# Rattus norvegicus Niban1 Protein Niban 1

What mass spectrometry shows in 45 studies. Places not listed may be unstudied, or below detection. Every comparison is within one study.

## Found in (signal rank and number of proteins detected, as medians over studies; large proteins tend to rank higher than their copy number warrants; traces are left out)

cardiac fibroblasts [rank 250 of 2800 (1 study)]
cardiomyocyte-neuron co-culture [rank 240 of 2500 (1 study)]
NR8383 cells [rank 470 of 3700 (2 studies, 400 to 540)]
ovary [rank 500 of 2400 (1 study)]
NR8383 macrophages [rank 430 of 1300 (1 study)]
bone marrow mesenchymal stromal cells [rank 1000 of 7300 (1 study)]
colon [rank 590 of 1800 (1 study)]
periodontal ligament [rank 360 of 600 (1 study)]
cardiomyocytes [rank 870 of 3500 (4 studies, 610 to 2200)]
lung [rank 1100 of 5100 (3 studies, 710 to 1200)]
cochlea [rank 730 of 2000 (1 study)]
prostate [rank 1300 of 3900 (1 study)]
astrocytes [rank 1400 of 3700 (1 study)]
right atrium [rank 1800 of 5700 (1 study)]
left atrium [rank 1800 of 5600 (1 study)]
thymus [rank 1500 of 3800 (1 study)]
neurointermediate lobe of pituitary [rank 2200 of 7400 (2 studies, 1500 to 2900)]
right ventricle [rank 1900 of 5300 (1 study)]
glomerulus [rank 2100 of 6200 (1 study)]
testis [rank 1500 of 3000 (4 studies, 1000 to 2100)]
heart [rank 2100 of 5300 (4 studies, 1700 to 2400)]
skeletal muscle [rank 1700 of 3400 (1 study)]
left ventricle [rank 2100 of 5400 (1 study)]
spleen [rank 1600 of 2600 (1 study)]
submandibular gland [rank 2300 of 4700 (1 study)]
heart left ventricle [rank 2200 of 3400 (3 studies, 1900 to 2500)]
trigeminal ganglion [rank 2600 of 4800 (1 study)]
frontal cortex [rank 3100 of 6700 (1 study)]
spinal cord [rank 3000 of 6200 (3 studies, 2000 to 3400)]
kidney tubules [rank 3000 of 5900 (1 study)]
kidney [rank 3500 of 7300 (3 studies, 2800 to 3500)]
liver [rank 3500 of 5900 (2 studies, 2700 to 4300)]
INS-1E cells [rank 4900 of 10000 (1 study)]

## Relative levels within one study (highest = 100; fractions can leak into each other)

lung 100, testis 62, skeletal muscle 55, kidney 19
angiotumoroids 100, tumor cell spheroids 82, microvascular fragment spheroids 42
fractions of INS-1E cells: cytoplasm 100, whole 49, membranes 6, nucleus 5

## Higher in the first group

angiotumoroid (tumor cells plus microvascular fragments) vs microvascular fragment spheroid, in angiotumoroids of primary rat breast tumor cells co-cultured with adipose-derived microvascular fragments in low-attachment culture vs spheroids of rat adipose-derived microvascular fragments grown in low-attachment culture: 2.4x (n=4)
NHE6 knockout vs wild type, in hippocampus of young (1.5-month-old) male rats: 1.5x (n=7)
NHE6 knockout vs wild type, in hippocampus of 8.5-month-old male rats: 2.2x (n=7)

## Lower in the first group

bile acid diet (1% w/w, 10 days) vs control diet, in colonic epithelial cells isolated from male Wistar Munich rats: 1.3x (n=5)
morphine (10 mg/kg daily, 10 days) vs saline control, in liver microsomal fraction of adult male Wistar rats: 2.1x (n=3)

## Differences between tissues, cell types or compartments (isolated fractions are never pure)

cardiac fibroblasts vs cardiomyocytes, in Rattus norvegicus: 3x higher (n=3)
cytoplasm vs total lysate, in Rattus norvegicus INS-1E cells: 1.6x higher (n=3)
membrane fraction vs total lysate, in Rattus norvegicus INS-1E cells: 9.7x lower (n=3)
nucleus vs total lysate, in Rattus norvegicus INS-1E cells: 9.2x lower (n=3)
kidney vs lung, in Rattus norvegicus: 4.6x lower (n=8, technical repeats)
tubules vs glomeruli, after ex vivo perifusion, in Rattus norvegicus: 2.4x lower (n=3)
lung vs kidney, in Rattus norvegicus: 5x higher (n=4)
leg muscle vs kidney, in Rattus norvegicus: 3.2x higher (n=4)
testis vs kidney, in Rattus norvegicus: 3.4x higher (n=4)